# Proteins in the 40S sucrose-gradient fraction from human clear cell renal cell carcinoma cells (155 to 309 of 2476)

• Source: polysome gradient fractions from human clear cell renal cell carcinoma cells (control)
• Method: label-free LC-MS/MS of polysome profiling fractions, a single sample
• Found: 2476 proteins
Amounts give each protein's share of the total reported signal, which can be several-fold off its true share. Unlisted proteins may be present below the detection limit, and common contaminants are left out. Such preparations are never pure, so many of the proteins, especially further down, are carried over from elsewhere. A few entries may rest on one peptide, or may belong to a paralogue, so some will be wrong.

• RPS29 Small ribosomal subunit protein uS14  0.13%, annotated in: cytoplasm and cytosol
• MRPL3 Large ribosomal subunit protein uL3m  0.12%, annotated in: mitochondrion
• MRPL38 Large ribosomal subunit protein mL38  0.12%, annotated in: mitochondrion
• RPS15 Small ribosomal subunit protein uS19  0.12%, annotated in: cytoplasm
• ATP5PO ATP synthase peripheral stalk subunit OSCP, mitochondrial  0.12%, annotated in: mitochondrion
• PSMA4 Proteasome subunit alpha type-4  0.12%, annotated in: cytoplasm and nucleus
• TECR Very-long-chain enoyl-CoA reductase  0.12%, annotated in: endoplasmic reticulum
• AHNAK Neuroblast differentiation-associated protein AHNAK  0.12%, annotated in: nucleus
• ATP2A2 Sarcoplasmic/endoplasmic reticulum calcium ATPase 2  0.12%, annotated in: endoplasmic reticulum and sarcoplasmic reticulum membrane
• MYO1C Unconventional myosin-Ic  0.12%, annotated in: cytoplasm and nucleus
• PSMC4 26S proteasome regulatory subunit 6B  0.12%, annotated in: cytoplasm and nucleus
• EIF3K Eukaryotic translation initiation factor 3 subunit K  0.12%, annotated in: nucleus and cytoplasm
• PKP2 Plakophilin-2  0.12%, annotated in: nucleus and cell junction
• HNRNPA1 Heterogeneous nuclear ribonucleoprotein A1  0.12%, annotated in: nucleus and cytoplasm
• JUP Junction plakoglobin  0.11%, annotated in: cell junction and adherens junction
• PSMD11 26S proteasome non-ATPase regulatory subunit 11  0.11%, annotated in: nucleus and cytoplasm
• YWHAZ 14-3-3 protein zeta/delta  0.11%, annotated in: cytoplasm and melanosome
• AIMP2 Aminoacyl tRNA synthase complex-interacting multifunctional protein 2  0.11%, annotated in: cytoplasm and cytosol
• INTS6 Integrator complex subunit 6  0.11%, annotated in: nucleus and chromosome
• MRPL45 Large ribosomal subunit protein mL45  0.11%, annotated in: mitochondrion
• MRPL47 Large ribosomal subunit protein uL29m  0.11%, annotated in: mitochondrion
• PSMD12 26S proteasome non-ATPase regulatory subunit 12  0.11%
• MRPL15 Large ribosomal subunit protein uL15m  0.11%, annotated in: mitochondrion
• PKM Pyruvate kinase PKM  0.11%, annotated in: cytoplasm and nucleus
• MRPL39 Large ribosomal subunit protein mL39  0.11%, annotated in: mitochondrion
• MRPL44 Large ribosomal subunit protein mL44  0.1%, annotated in: mitochondrion
• BYSL Bystin  0.1%, annotated in: cytoplasm and nucleus
• FARSB Phenylalanine--tRNA ligase beta subunit  0.1%, annotated in: cytoplasm
• PNO1 RNA-binding protein PNO1  0.1%, annotated in: nucleus and nucleolus
• PSMA2 Proteasome subunit alpha type-2  0.1%, annotated in: cytoplasm and nucleus
• MRPS18A Large ribosomal subunit protein mL66  0.1%, annotated in: mitochondrion
• RPN2 Dolichyl-diphosphooligosaccharide--protein glycosyltransferase subunit 2  0.1%, annotated in: endoplasmic reticulum
• MRPL13 Large ribosomal subunit protein uL13m  0.1%, annotated in: mitochondrion
• TPI1 Triosephosphate isomerase  0.1%, annotated in: cytoplasm
• PSMC6 26S proteasome regulatory subunit 10B  0.1%, annotated in: cytoplasm and nucleus
• LTV1 Protein LTV1 homolog  0.099%, annotated in: cytoplasm
• ATP5F1C ATP synthase F(1) complex subunit gamma, mitochondrial  0.099%, annotated in: mitochondrion
• ABCD3 ATP-binding cassette sub-family D member 3  0.097%, annotated in: peroxisome
• HSPA1B Heat shock 70 kDa protein 1B  0.097%, annotated in: cytoplasm and cytoskeleton
• MRPL1 Large ribosomal subunit protein uL1m  0.096%, annotated in: mitochondrion
• SYNCRIP Heterogeneous nuclear ribonucleoprotein Q  0.095%, annotated in: cytoplasm and microsome
• MRPL24 Large ribosomal subunit protein uL24m  0.095%, annotated in: mitochondrion
• MRPL17 Large ribosomal subunit protein bL17m  0.091%, annotated in: mitochondrion
• MRPL46 Large ribosomal subunit protein mL46  0.091%, annotated in: mitochondrion
• RNF213 E3 ubiquitin-protein ligase RNF213  0.091%, annotated in: cytoplasm and cytosol
• RRP12 RRP12-like protein  0.09%, annotated in: nucleus and nucleolus
• PSMD13 26S proteasome non-ATPase regulatory subunit 13  0.089%
• NOB1 RNA-binding protein NOB1  0.089%, annotated in: nucleus
• ZC3H15 Zinc finger CCCH domain-containing protein 15  0.088%, annotated in: cytoplasm and nucleus
• EEF1E1 Eukaryotic translation elongation factor 1 epsilon-1  0.087%, annotated in: cytoplasm and cytosol
• RUVBL1 RuvB-like 1  0.086%, annotated in: nucleus and nucleoplasm
• PDHB Pyruvate dehydrogenase E1 component subunit beta, mitochondrial  0.086%, annotated in: mitochondrion
• LGALS3BP Galectin-3-binding protein  0.086%, annotated in: secreted and extracellular space
• MRPL16 Large ribosomal subunit protein uL16m  0.086%, annotated in: mitochondrion
• ERLIN1 Erlin-1  0.085%, annotated in: endoplasmic reticulum
• CLTA Clathrin light chain A  0.084%, annotated in: cytoplasmic vesicle membrane and membrane
• NDUFS1 NADH-ubiquinone oxidoreductase 75 kDa subunit, mitochondrial  0.083%, annotated in: mitochondrion
• MRPL20 Large ribosomal subunit protein bL20m  0.082%, annotated in: mitochondrion
• BAG2 BAG family molecular chaperone regulator 2  0.081%
• PSMC3 26S proteasome regulatory subunit 6A  0.079%, annotated in: cytoplasm and nucleus
• PSMD6 26S proteasome non-ATPase regulatory subunit 6  0.078%
• RAN GTP-binding nuclear protein Ran  0.078%, annotated in: nucleus and cytoplasm
• PSMD8 26S proteasome non-ATPase regulatory subunit 8  0.077%
• CAND1 Cullin-associated NEDD8-dissociated protein 1  0.077%, annotated in: cytoplasm and nucleus
• PSMB2 Proteasome subunit beta type-2  0.076%, annotated in: cytoplasm and nucleus
• WDR12 Ribosome biogenesis protein WDR12  0.075%, annotated in: nucleus and nucleolus
• MRPL22 Large ribosomal subunit protein uL22m  0.075%, annotated in: mitochondrion
• RPS24 Small ribosomal subunit protein eS24  0.074%, annotated in: cytoplasm and nucleus
• MRPL21 Large ribosomal subunit protein bL21m  0.074%, annotated in: mitochondrion
• RBMX RNA-binding motif protein, X chromosome  0.074%, annotated in: nucleus
• STIP1 Stress-induced-phosphoprotein 1  0.073%, annotated in: cytoplasm and nucleus
• DNAJA1 DnaJ homolog subfamily A member 1  0.073%, annotated in: membrane and cytoplasm
• FLNB Filamin-B  0.073%, annotated in: cytoplasm and cell cortex
• EIF5B Eukaryotic translation initiation factor 5B  0.072%, annotated in: cytoplasm
• DYNC1LI1 Cytoplasmic dynein 1 light intermediate chain 1  0.07%, annotated in: cytoplasm and chromosome
• MRPL2 Large ribosomal subunit protein uL2m  0.07%, annotated in: mitochondrion
• ITPR3 Inositol 1,4,5-trisphosphate-gated calcium channel ITPR3  0.069%, annotated in: endoplasmic reticulum and cytoplasmic vesicle
• PSMB3 Proteasome subunit beta type-3  0.069%, annotated in: cytoplasm and nucleus
• HUWE1 E3 ubiquitin-protein ligase HUWE1  0.069%, annotated in: cytoplasm and nucleus
• PSMB8 Proteasome subunit beta type-8  0.068%, annotated in: cytoplasm and nucleus
• XRCC6 X-ray repair cross-complementing protein 6  0.068%, annotated in: nucleus and chromosome
• SMC4 Structural maintenance of chromosomes protein 4  0.068%, annotated in: nucleus and cytoplasm
• HSPD1 60 kDa heat shock protein, mitochondrial  0.067%, annotated in: mitochondrion
• DYNC1I2 Cytoplasmic dynein 1 intermediate chain 2  0.067%, annotated in: cytoplasm and cytoskeleton
• XPO1 Exportin-1  0.067%, annotated in: cytoplasm and nucleus
• PRMT5 Protein arginine N-methyltransferase 5  0.066%, annotated in: cytoplasm and nucleus
• EIF1AX Eukaryotic translation initiation factor 1A, X-chromosomal  0.065%, annotated in: cytoplasm
• PPIA Peptidyl-prolyl cis-trans isomerase A  0.065%, annotated in: cytoplasm and secreted
• MRPL30 Large ribosomal subunit protein uL30m  0.065%, annotated in: mitochondrion
• MRPS30 Large ribosomal subunit protein mL65  0.065%, annotated in: mitochondrion
• MRPL58 Large ribosomal subunit protein mL62  0.064%, annotated in: mitochondrion
• SEC61A1 Protein transport protein Sec61 subunit alpha isoform 1  0.064%, annotated in: endoplasmic reticulum
• FARSA Phenylalanine--tRNA ligase alpha subunit  0.064%, annotated in: cytoplasm
• EEF1B2 Elongation factor 1-beta  0.064%
• PGAM5 Serine/threonine-protein phosphatase PGAM5, mitochondrial  0.064%, annotated in: mitochondrion
• DNAJA2 DnaJ homolog subfamily A member 2  0.064%, annotated in: membrane
• PABPC1 Polyadenylate-binding protein 1  0.063%, annotated in: cytoplasm and stress granule
• SNRPD2 Small nuclear ribonucleoprotein Sm D2  0.063%, annotated in: cytoplasm and cytosol
• PSMA5 Proteasome subunit alpha type-5  0.063%, annotated in: cytoplasm and nucleus
• IQGAP1 Ras GTPase-activating-like protein IQGAP1  0.063%, annotated in: cell membrane and nucleus
• ATP5F1E ATP synthase F(1) complex subunit epsilon, mitochondrial  0.062%, annotated in: mitochondrion
• HSPE1 10 kDa heat shock protein, mitochondrial  0.062%, annotated in: mitochondrion
• MRPL27 Large ribosomal subunit protein bL27m  0.062%, annotated in: mitochondrion
• VARS1 Valine--tRNA ligase  0.061%
• GPI Glucose-6-phosphate isomerase  0.061%, annotated in: cytoplasm and secreted
• PSMD7 26S proteasome non-ATPase regulatory subunit 7  0.06%
• PRDX2 Peroxiredoxin-2  0.06%, annotated in: cytoplasm
• TUBA4A Tubulin alpha-4A chain  0.06%, annotated in: cytoplasm and cytoskeleton
• MRPL4 Large ribosomal subunit protein uL4m  0.06%, annotated in: mitochondrion
• COPG1 Coatomer subunit gamma-1  0.058%, annotated in: cytoplasm and Golgi
• XRCC5 X-ray repair cross-complementing protein 5  0.058%, annotated in: nucleus and nucleolus
• COPB1 Coatomer subunit beta  0.058%, annotated in: cytoplasm and Golgi
• ILF3 Interleukin enhancer-binding factor 3  0.058%, annotated in: nucleus and nucleolus
• MRPS22 Small ribosomal subunit protein mS22  0.058%, annotated in: mitochondrion
• MRPL12 Large ribosomal subunit protein bL12m  0.057%, annotated in: mitochondrion
• LUC7L2 Putative RNA-binding protein Luc7-like 2  0.056%, annotated in: nucleus and nucleoplasm
• ATP5PD ATP synthase peripheral stalk subunit d, mitochondrial  0.056%, annotated in: mitochondrion
• HNRNPA2B1 Heterogeneous nuclear ribonucleoproteins A2/B1  0.056%, annotated in: nucleus and nucleoplasm
• MRPL28 Large ribosomal subunit protein bL28m  0.056%, annotated in: mitochondrion
• PABPC4 Polyadenylate-binding protein 4  0.055%, annotated in: cytoplasm
• EEF1D Elongation factor 1-delta  0.055%, annotated in: nucleus
• CFL1 Cofilin-1  0.055%, annotated in: nucleus and cytoplasm
• DHCR7 7-dehydrocholesterol reductase  0.055%, annotated in: endoplasmic reticulum
• CALR Calreticulin  0.054%, annotated in: endoplasmic reticulum and cytoplasm
• NSF Vesicle-fusing ATPase  0.054%, annotated in: cytoplasm
• MRPS27 Small ribosomal subunit protein mS27  0.054%, annotated in: cytoplasm and mitochondrion
• HSPB1 Heat shock protein beta-1  0.053%, annotated in: cytoplasm and nucleus
• SEC16A Protein transport protein Sec16A  0.053%, annotated in: endoplasmic reticulum and Golgi
• PSMD4 26S proteasome non-ATPase regulatory subunit 4  0.053%
• RPL3 Large ribosomal subunit protein uL3  0.053%, annotated in: nucleus and nucleolus
• GLUD1 Glutamate dehydrogenase 1, mitochondrial  0.052%, annotated in: mitochondrion and endoplasmic reticulum
• PPP6R2 Serine/threonine-protein phosphatase 6 regulatory subunit 2  0.052%, annotated in: cytoplasm
• MRPL14 Large ribosomal subunit protein uL14m  0.052%, annotated in: mitochondrion
• SFN 14-3-3 protein sigma  0.052%, annotated in: cytoplasm and nucleus
• P4HB Protein disulfide-isomerase  0.052%, annotated in: endoplasmic reticulum and melanosome
• HSPA9 Stress-70 protein, mitochondrial  0.052%, annotated in: mitochondrion and nucleus
• EIF4G1 Eukaryotic translation initiation factor 4 gamma 1  0.052%, annotated in: cytoplasm and nucleus
• CORO1C Coronin-1C  0.052%, annotated in: cell membrane and cell projection
• KPNB1 Importin subunit beta-1  0.051%, annotated in: cytoplasm and nucleus
• HNRNPA3 Heterogeneous nuclear ribonucleoprotein A3  0.051%, annotated in: nucleus
• CAP1 Adenylyl cyclase-associated protein 1  0.05%, annotated in: cell membrane
• TUBB Tubulin beta chain  0.05%, annotated in: cytoplasm and cytoskeleton
• RANBP2 E3 SUMO-protein ligase RanBP2  0.05%, annotated in: nucleus and nuclear pore complex
• SLC25A10 Mitochondrial dicarboxylate carrier  0.05%, annotated in: mitochondrion
• MRPL48 Large ribosomal subunit protein mL48  0.05%, annotated in: mitochondrion
• MDH2 Malate dehydrogenase, mitochondrial  0.05%, annotated in: mitochondrion
• EFTUD2 116 kDa U5 small nuclear ribonucleoprotein component  0.05%, annotated in: nucleus
• SSB Lupus La protein  0.05%, annotated in: nucleus
• HNRNPD Heterogeneous nuclear ribonucleoprotein D0  0.049%, annotated in: nucleus and cytoplasm
• NDUFA9 NADH dehydrogenase [ubiquinone] 1 alpha subcomplex subunit 9, mitochondrial  0.048%, annotated in: mitochondrion
• GADD45GIP1 Large ribosomal subunit protein mL64  0.048%, annotated in: mitochondrion and nucleus
• NME1 Nucleoside diphosphate kinase A  0.047%, annotated in: cytoplasm and nucleus
• CHCHD3 MICOS complex subunit MIC19  0.047%, annotated in: mitochondrion and cytoplasm
• MRPL18 Large ribosomal subunit protein uL18m  0.047%, annotated in: mitochondrion
• USP9X Ubiquitin carboxyl-terminal hydrolase 9X  0.047%, annotated in: cytoplasm and cytosol